SYNPO2 Synaptopodin 2, Sus scrofa

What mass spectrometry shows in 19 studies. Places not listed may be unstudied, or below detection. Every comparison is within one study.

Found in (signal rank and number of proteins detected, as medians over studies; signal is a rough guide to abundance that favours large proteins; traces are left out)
skeletal muscle | no. 48 of 780 (1 study)
artery | no. 170 of 2100 (1 study)
skeletal muscle | no. 170 of 1900 (2 studies, 100 to 240)
fermented sausage (Sus scrofa with Lactococcus lactis) | no. 260 of 1900 (1 study)
longissimus dorsi muscle | no. 460 of 5100 (1 study)
lung lower lobe | no. 410 of 3200 (1 study)
lung upper lobe | no. 490 of 2900 (1 study)
small intestine submucosa | no. 380 of 1300 (1 study)
heart | no. 510 of 2400 (1 study)
heart | no. 470 of 1400 (1 study)
heart left ventricle | no. 630 of 2400 (2 studies, 510 to 740)
lung | no. 1100 of 4200 (2 studies, 680 to 1500)
lung | no. 1300 of 4600 (1 study)
endometrium | no. 1500 of 5100 (1 study)
right atrium | no. 1500 of 5200 (1 study)
vocal fold | no. 870 of 1600 (1 study)
left atrium | no. 1900 of 5200 (1 study)
right ventricle | no. 2100 of 5000 (1 study)
left ventricle | no. 2400 of 5000 (1 study)
liver | no. 3900 of 5600 (1 study)

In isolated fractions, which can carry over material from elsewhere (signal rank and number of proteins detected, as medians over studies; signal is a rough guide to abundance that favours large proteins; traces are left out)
stomach, extracellular matrix | no. 33 of 560 (1 study)
meat exudate, peptides below 10 kDa | no. 18 of 99 (1 study)
stomach, decellularized extracellular matrix | no. 55 of 310 (1 study)
artery, decellularized extracellular matrix | no. 270 of 2400 (1 study)

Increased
born to hyperglycemic mothers vs born to normoglycemic mothers, in liver of 3-day-old wild-type piglets: 1.7x (n=9)
6 months vs 0 months old, large-body Lijiang pigs, in longissimus dorsi muscle of large-body Lijiang pigs: 3.6x (n=3)
6 months vs 0 months old, small-body Lijiang pigs, in longissimus dorsi muscle of small-body Lijiang pigs: 3.1x (n=3)

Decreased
storage at -2 C for 25 days vs fresh, in exudate from pork longissimus lumborum muscle, peptides below 10 kDa: 3.6x (n=3)
storage at 4 C for 15 days vs fresh, in exudate from pork longissimus lumborum muscle, peptides below 10 kDa: 6.2x (n=3)